== Oryza sativa LOC_Os03g25940, Cys/Met metabolism PLP-dependent enzyme family protein, expressed ==

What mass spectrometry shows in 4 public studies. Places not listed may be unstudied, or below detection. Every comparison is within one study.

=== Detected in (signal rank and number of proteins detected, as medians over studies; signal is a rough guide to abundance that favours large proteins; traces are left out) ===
- cultured cells; no. 680 of 1900 (1 study)
- leaf; no. 1400 of 7800 (3 studies, 860 to 2400)
- seed; no. 2100 of 6000 (1 study)
- leaf (Oryza sativa with Magnaporthe oryzae); no. 1300 of 2300 (1 study)

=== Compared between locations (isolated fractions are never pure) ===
- seed vs leaf, in Oryza sativa: 1.6× lower (n=3)